## MGC52578 protein (MGC52578), Xenopus laevis

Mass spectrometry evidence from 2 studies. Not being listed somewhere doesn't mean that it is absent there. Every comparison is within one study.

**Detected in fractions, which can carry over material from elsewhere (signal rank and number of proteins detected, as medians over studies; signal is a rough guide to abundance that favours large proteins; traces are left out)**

• egg extract, chromatin  #280 of 1200 (1 study)

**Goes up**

• UV-C irradiated DNA vs untreated DNA — sperm chromatin re-isolated from Xenopus laevis egg extract — 21-fold (n=4)
• UV-C (2000 J/m2) treated vs untreated sperm chromatin, both in mock-depleted extract — chromatin-bound proteins from sperm chromatin incubated in Xenopus laevis egg extract — 2.5-fold (n=4)
• Polk depletion vs mock depletion, on UV-C treated sperm chromatin — chromatin-bound proteins from sperm chromatin incubated in Xenopus laevis egg extract — 1.9-fold (n=4)
• Rev1 depletion vs mock depletion, on UV-C treated sperm chromatin — chromatin-bound proteins from sperm chromatin incubated in Xenopus laevis egg extract — 1.7-fold (n=4)